Title: Homo sapiens ZKSCAN8, Zinc finger protein with KRAB and SCAN domains 8 [Q15776]

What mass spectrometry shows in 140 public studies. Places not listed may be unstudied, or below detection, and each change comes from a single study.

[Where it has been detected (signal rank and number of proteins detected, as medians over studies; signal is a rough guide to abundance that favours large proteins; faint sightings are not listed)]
D283 Med cells; #1800 of 9600 (1 study)
articular chondrocytes; #1900 of 7200 (1 study)
IMR-90 cells; #2300 of 7500 (1 study)
Ramos cells; #2800 of 6800 (1 study)
QBI-293 cells; #3200 of 7000 (1 study)
germinal vesicle oocytes; #3000 of 6000 (1 study)
T-ALL cells; #3400 of 7500 (1 study)
EBC-1 cells; #3400 of 7100 (1 study)
cancer cell lines; #3500 of 7300 (1 study)
HL-60 cells; #3100 of 5600 (2 studies, 2700 to 3400)
Flp-In T-REx 293 cells; #3800 of 8300 (1 study)
head and neck squamous cell carcinoma tumor; #4100 of 9200 (1 study)
MD55A3 cells; #3800 of 7700 (1 study)
NALM-6 cells; #4000 of 8100 (1 study)
2-cell embryo; #3500 of 6100 (1 study)
Merkel cell carcinoma xenograft tumor (Homo sapiens with Mus musculus); #4700 of 11000 (1 study)
HCT116 cells; #4700 of 11000 (1 study)
mesenchymal stem cells; #4200 of 7500 (1 study)
LS180 cells; #5000 of 11000 (1 study)
CD34+ hematopoietic stem/progenitor cells; #4100 of 7000 (1 study)
K562 cells; #4200 of 7400 (10 studies, middle half 3500 to 4800)
HEK293 cells; #4500 of 8400 (6 studies, 2800 to 5100)
JJN-3 cells; #4700 of 8400 (1 study)
induced neurons; #4600 of 8100 (2 studies, 4300 to 5000)
kidney tubular epithelial cells; #4900 of 9200 (1 study)
A375 cells; #4600 of 7900 (2 studies, 2900 to 6300)
NCI-H929 cells; #4800 of 8500 (1 study)
RC-K8 cells; #4600 of 7800 (1 study)
293T cells (Homo sapiens with Severe acute respiratory syndrome coronavirus 2); #4600 of 7600 (1 study)
SW620 cells; #4700 of 7900 (1 study)
293T cells; #4600 of 7600 (1 study)
VCaP cells; #4500 of 7100 (1 study)
MRC-5 cells (Homo sapiens with Simian adenovirus Y25 with Severe acute respiratory syndrome coronavirus 2); #4100 of 5900 (1 study)
induced pluripotent stem cells; #4800 of 8000 (4 studies, 4000 to 6300)
medulloblastoma; #4900 of 8200 (1 study)
SW480 cells; #4800 of 7900 (1 study)
MDA-MB-468 cells; #5600 of 11000 (1 study)
hESC-derived organoids; #4600 of 7200 (1 study)
medulloblastoma tumor; #4900 of 8300 (1 study)
K029A cells; #4300 of 6300 (1 study)
HEK293T cells; #4800 of 7800 (5 studies, 2700 to 6400)
HAP1 cells; #4600 of 7100 (3 studies, 4100 to 4700)
Huh7 cells (Homo sapiens with Severe acute respiratory syndrome coronavirus 2); #4800 of 7600 (1 study)
SEM cells; #4900 of 8100 (1 study)
1321N1 cells; #5700 of 11000 (1 study)
midbrain organoids; #4400 of 6300 (1 study)
iPSC-derived neuronal cells; #4800 of 7600 (1 study)
LM2 cells; #4700 of 7100 (1 study)
H460 cells; #4500 of 6500 (1 study)
SK-N-BE(2) cells; #4900 of 7600 (1 study)
Huh7 cells; #5500 of 9200 (2 studies, 4800 to 6200)
SNU-C5 cells; #5100 of 8000 (1 study)
RKO cells; #4900 of 7300 (1 study)
iPSC-derived neural cells; #5300 of 8300 (1 study)
prostate cancer cells; #5700 of 9600 (1 study)
MCF-7 cells; #5100 of 7600 (2 studies, 4800 to 5400)
OVCAR-3 cells; #5000 of 7300 (1 study)
leukemic stem/progenitor cells; #5200 of 7800 (1 study)
SNU-C5 cells (Homo sapiens with Escherichia coli); #5600 of 9100 (1 study)
mobilized peripheral blood CD34+ cells; #5400 of 8300 (1 study)
iPSC-derived retinal pigment epithelium; #5200 of 7600 (1 study)
ARPE-19 cells; #5400 of 8300 (1 study)
SH-SY5Y cells; #5200 of 7500 (9 studies, middle half 4500 to 5600)
KCNR cells; #5600 of 8700 (1 study)
U2OS cells; #5400 of 8000 (1 study)
HT-1080 cells; #5600 of 8500 (2 studies, 5200 to 6000)
MEL202 R625G-DEG cells; #5400 of 7900 (1 study)
HepG2 cells; #5500 of 8200 (3 studies, 4900 to 6000)
SK-MEL-147 cells; #5500 of 8000 (1 study)
SK-MEL-28 cells; #6400 of 11000 (1 study)
BLM cells; #5400 of 7700 (1 study)
OCI-Ly1 cells; #5500 of 7900 (1 study)
Mast97 cells; #5800 of 8700 (1 study)
embryoid bodies; #6200 of 9500 (1 study)
KYSE-270 cells; #5700 of 8300 (1 study)
MAST109 cells; #6000 of 8700 (1 study)
iPSC-derived cardiomyocytes; #6800 of 11000 (1 study)
lentoid bodies; #6100 of 8700 (1 study)
T-REx-293 cells; #6100 of 8900 (1 study)
MDA-MB-231 cells; #6300 of 9400 (3 studies, 4300 to 6700)

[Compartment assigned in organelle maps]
nucleus; NCI-H1568 cells, NCI-H2009 cells, Flp-In 293 cells, HEK293 cells, iNeurons
high-density nucleosol, including ribosome; HCC827 cells, MCF7 cells, NCI-H322 cells, U251 cells

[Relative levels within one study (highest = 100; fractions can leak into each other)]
HCC1187 cells 100, LCC2 cells 90, HCC1569 cells 83, MCF7 cells 83, down to HCC70 cells 52
MDA-MB-231 cells 100, HCC1599 cells 84, HCC1937 cells 71, MDA-MB-468 cells 69, down to HCC2157 cells 35
fractions of neural stem cells: nucleus 100, whole 51, cytosol 40

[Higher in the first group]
human A673 Ewing sarcoma cells with doxycycline-inducible EWSR1-FLI1 shRNA; doxycycline-induced EWSR1-FLI1 knockdown vs untreated: 2.2-fold (n=3)
FACS-purified hCD45+ hCD33+ leukemic blasts from acute myeloid leukemia; second-passage xenograft vs primary sample: quantified only in Xenograft P2 (n=5)
cultured human cells; covalent PIN1 inhibitor CL41 vs DMSO: 1.4-fold (n=2)
embryoid bodies differentiated from human hi12 iPSCs vs human hi12 induced pluripotent stem cells; embryoid bodies vs iPSCs: 1.6-fold (n=3)
embryoid bodies differentiated from human H9 embryonic stem cells vs human H9 embryonic stem cells; embryoid body differentiation vs undifferentiated stem cells: 1.4-fold (n=3)
laser-microdissected epithelial cells from human fallopian tube lesions and high-grade serous carcinoma; invasive carcinoma vs FOXJ1-negative epithelium: 1.7-fold (n=6)
human HEK293T cells; chronic heat stress 39 °C for 1 day vs 37 °C, wild type: 1.8-fold (n=3)
human HEK293T cells; cysteine-free medium vs complete medium (24 h): 2.4-fold (n=4)
human HFFF-TERT fibroblasts; MG132 (from 2 h after infection) vs no MG132, in vaccinia virus infection at 12 h: 1.6-fold (n=3)
H9 human embryonic stem cells differentiating into induced neurons by NGN2 induction; day 4 vs day 0 of neuronal differentiation: 1.8-fold (n=2)
H9 human embryonic stem cells differentiating into induced neurons by NGN2 induction; day 6 vs day 0 of neuronal differentiation: 1.9-fold (n=2)
H9 human embryonic stem cells differentiating into induced neurons by NGN2 induction; day 8 vs day 0 of neuronal differentiation: 2-fold (n=2)
H9 human embryonic stem cells differentiating into induced neurons by NGN2 induction; day 10 vs day 0 of neuronal differentiation: 1.7-fold (n=2)
H9 human embryonic stem cells differentiating into induced neurons by NGN2 induction; day 12 vs day 0 of neuronal differentiation: 1.8-fold (n=2)
human iPSC-derived cells carrying doxycycline-inducible NGN2, cultured feeder-free; day 7 of neuronal induction vs undifferentiated iPSCs: 1.6-fold (n=3)
human iPSC-derived cells carrying doxycycline-inducible NGN2, cultured feeder-free; day 14 of neuronal induction vs undifferentiated iPSCs: 1.8-fold (n=3)
human induced pluripotent stem cells 201B7 vs human dermal fibroblasts HDF1388 in culture; iPSC 201B7 vs parental dermal fibroblasts: 3.6-fold (n=3)
human KOLF2.1J iPSCs differentiated into neurons in culture; day 3 of neuronal differentiation vs undifferentiated iPSCs: 1.7-fold (n=5)
human KOLF2.1J iPSCs differentiated into neurons in culture; day 7 of neuronal differentiation vs undifferentiated iPSCs: 1.6-fold (n=5)
human Ff-I01 iPSCs differentiated into hepatocyte-like cells in 2D culture; day 7 of differentiation vs day 0 iPSCs: 1.5-fold (n=3)
human Ff-I01 iPSCs differentiated into hepatocyte-like cells in 2D culture; day 9 of differentiation vs day 0 iPSCs: 1.5-fold (n=3)
human Ff-I01 iPSCs differentiated into hepatocyte-like cells in 2D culture; day 11 of differentiation vs day 0 iPSCs: 1.3-fold (n=3)
immortalized human KM155C25 skeletal muscle satellite cells; differentiation day 2 (48 h) vs proliferating myoblasts (day -1): 1.3-fold (n=3)
early-stage non-small cell lung cancer tumours; large cell neuroendocrine carcinoma vs adenocarcinoma: 1.6-fold (n=10)
human MCF7 breast cancer cells; tamoxifen-resistant (TAMR) cells with 4-hydroxytamoxifen vs parental cells in normal medium: 2.5-fold (n=3)
human RD-ES Ewing sarcoma cells with doxycycline-inducible EWSR1-FLI1 shRNA; doxycycline-induced EWSR1-FLI1 knockdown vs untreated: 2-fold (n=3)
human U1 promonocytic cells latently infected with HIV-1; DON plus prostratin vs untreated: 1.6-fold (n=3)

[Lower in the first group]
primary B cells isolated from human peripheral blood and cultured; EBV infection (4 days) vs uninfected: 1.5-fold (n=3)
primary B cells isolated from human peripheral blood and cultured; EBV infection (7 days) vs uninfected: 1.6-fold (n=3)
primary B cells isolated from human peripheral blood and cultured; EBV infection (14 days) vs uninfected: 1.6-fold (n=3)
10-week cortical organoids differentiated from human induced pluripotent stem cells vs human induced pluripotent stem cells (UCLiOO017-A-1 line); cortical organoids (IDMA medium) vs undifferentiated iPSCs: quantified only in iPSC (n=3)
human HCT116 colorectal cancer cells; BRG1 knockout after 8 months vs early time point: 1.9-fold (n=2)
CD34-positive hematopoietic stem cells from mobilized peripheral blood of healthy donors, expanded in vitro; 14 days on 2D polystyrene vs day 0: 4-fold (n=4)
CD34-positive hematopoietic stem cells from mobilized peripheral blood of healthy donors, expanded in vitro; 14 days on 3D PDMS scaffolds vs day 0: 3.3-fold (n=4)
NP-40-insoluble fraction of human IMR90 lung fibroblasts; replicative senescent vs proliferative: 1.7-fold (n=4)
NP-40-insoluble fraction of human IMR90 lung fibroblasts; replicative senescent vs proliferative, both ATP-supplemented: 1.5-fold (n=4)
proliferative early-passage human IMR90 lung fibroblasts; Inflachromene (5 days) vs untreated: 1.9-fold (n=3)
induced hepatocytes differentiated from human iPSCs in culture vs human induced pluripotent stem cells; induced hepatocytes vs iPSCs, both control: 2.8-fold (n=5)
human iPSC-derived endothelial cells vs human induced pluripotent stem cells; iPSC-derived endothelial cells (day 21) vs undifferentiated iPSCs: quantified only in iPSC (n=3)
human KOLF2.1J iPSCs differentiated into neurons in culture; day 14 of neuronal differentiation vs undifferentiated iPSCs: 1.8-fold (n=5)
human MDA-MB-231 breast cancer cells; palbociclib (7 days) vs DMSO, in serum-containing medium: 1.9-fold (n=2)
human MDA-MB-231 breast cancer cells; palbociclib (7 days) vs DMSO, serum-free medium for the last 24 h: 1.6-fold (n=3)
intact dorsal forebrain-enriched telencephalic organoids grown from human H9 embryonic stem cells; day 60 vs day 40: 1.3-fold (n=3)
human VCaP prostate cancer cells after 2 days in hormone-deprived medium; 1 nM R1881 for 28 h vs DMSO: 1.7-fold (n=3)

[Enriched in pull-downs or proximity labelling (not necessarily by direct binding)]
engineered vascular tissues (fibrin-based 3D hydrogels) from primary human aortic smooth muscle cells, deglycosylated; guanidine-extracted ECM-enriched fraction vs tissue lysis buffer soluble fraction: 8.7-fold (n=7)
anti-IGF2BP3 or control IgG immunoprecipitates from human HCT116 cells; anti-IGF2BP3 pull-down vs control IgG, tunicamycin: 19-fold (n=3)
anti-HA immunoprecipitates from human HEK293 cells stably expressing GFP or HA-tagged mouse iRhom2; wild-type iRhom2-3xHA pull-down vs GFP control: quantified only in wild-type iRhom2 (n=3)
anti-Strep pull-downs from human HEK293 Flp-In T-REx cells inducibly expressing SH-tagged bait; SH-SZT2 pull-down (starved) vs SH-GFP pull-down: 10-fold (n=6)
anti-FLAG pull-downs from human HEK293T cells; FLAG-SCRIB pull-down vs control pull-down: 66-fold (n=9)
anti-FLAG pull-downs from human HEK293T cells; Flag-YTHDC1 pull-down vs empty vector pull-down: 4.4-fold (n=3)
ChIP pull-downs of crosslinked chromatin from human Jurkat cells; MYB ChIP vs IgG ChIP, both dTAG-treated: quantified only in dTAG MYB (n=4)
streptavidin pull-downs with biotinylated monobodies from human K562 cell lysate; AS25 monobody pull-down vs HA4 Y87A control monobody pull-down: 46-fold (n=3)
DNA-bait pull-downs from extracts of human acute leukemia cells; wild-type consensus motif bait vs mutated consensus motif bait: 2.4-fold (n=4)
anti-EVI1 immunoprecipitates from nuclear lysates of human MUTZ3 cells vs IgG control immunoprecipitates from nuclear lysates of human MUTZ3 cells; EVI1 IP vs IgG IP, in 4x PLASS control cells: quantified only in EVI1 IP PLASS (n=3)
anti-EVI1 immunoprecipitates from nuclear lysates of human MUTZ3 cells vs IgG control immunoprecipitates from nuclear lysates of human MUTZ3 cells; EVI1 IP vs IgG IP, in 4x PLDLS cells: quantified only in EVI1 IP PLDLS (n=3)

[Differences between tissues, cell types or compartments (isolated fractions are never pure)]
Homo sapiens CD4+ T cells; nucleus vs cytosol, resting cells: 2.5-fold higher (n=3)
human neural stem cells; nucleus vs whole cell input: 1.8-fold higher (n=4)
human neural stem cells; nucleus vs cytosol: 2.4-fold higher (n=4)

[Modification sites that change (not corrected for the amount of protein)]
S12 phosphorylation (Q15776): human BL-2 Burkitt lymphoma cells; 30 min anti-IgM stimulation vs unstimulated, both with DMSO solvent: 1.4-fold lower (n=2)
S12 phosphorylation (Q15776): human OVCAR5 ovarian cancer cells; cisplatin for 24 h vs untreated, V5 control cells: quantified only in V5 cisplatin 24h (n=4)
S12 phosphorylation (Q15776): human pluripotent stem cells differentiating into cerebral organoids; 4 days vs 0 min of differentiation: 2-fold higher (n=4)
S12 phosphorylation (Q15776): human pluripotent stem cells differentiating into cerebral organoids; 8 days vs 0 min of differentiation: 2.5-fold higher (n=4)
S12 phosphorylation (Q15776): human SW-480 colorectal adenocarcinoma cells; LB-100 (4 µM, 12 h) vs untreated: 1.7-fold lower (n=4)
S177 phosphorylation (Q15776): human BL-2 Burkitt lymphoma cells; 30 min anti-IgM stimulation vs unstimulated, both with DMSO solvent: 1.7-fold lower (n=2)
S177 phosphorylation (Q15776): human pluripotent stem cells differentiating into cerebral organoids; 4 days vs 0 min of differentiation: 1.9-fold higher (n=4)
S177 phosphorylation (Q15776): human pluripotent stem cells differentiating into cerebral organoids; 8 days vs 0 min of differentiation: 2.4-fold higher (n=4)
S193 phosphorylation (Q15776): human BL-2 Burkitt lymphoma cells; 30 min anti-IgM stimulation vs unstimulated, both with DMSO solvent: 1.6-fold lower (n=2)
S193 phosphorylation (Q15776): human DLD-1 cells; 10% serum (10 min) vs untreated: 5.3-fold lower (n=4)
S193 phosphorylation (Q15776): human retinal pigment epithelial cells; USP7 inhibitor (4 h) vs untreated: 1.4-fold lower (n=2)
S193 phosphorylation (Q15776): human retinal pigment epithelial cells; okadaic acid vs untreated: 1.8-fold lower (n=3)
S193 phosphorylation (Q15776): human RPE1 epithelial cells; DYRK1B-SFB overexpression (doxycycline, 36 h) vs DYRK1B control line: 1.4-fold lower (n=2)
S193 phosphorylation (Q15776): human pluripotent stem cells differentiating into cerebral organoids; 4 days vs 0 min of differentiation: 1.7-fold higher (n=4)
S193 phosphorylation (Q15776): human pluripotent stem cells differentiating into cerebral organoids; 8 days vs 0 min of differentiation: 1.9-fold higher (n=4)
S197 phosphorylation (Q15776): human BL-2 Burkitt lymphoma cells; 30 min anti-IgM stimulation vs unstimulated, both with DMSO solvent: 2.2-fold lower (n=2)
T190 and/or S191 phosphorylation (Q15776): human RPE-1 retinal pigment epithelial cells; DYRK1A(WT)-SFB overexpression vs parental: 1.5-fold lower (n=4)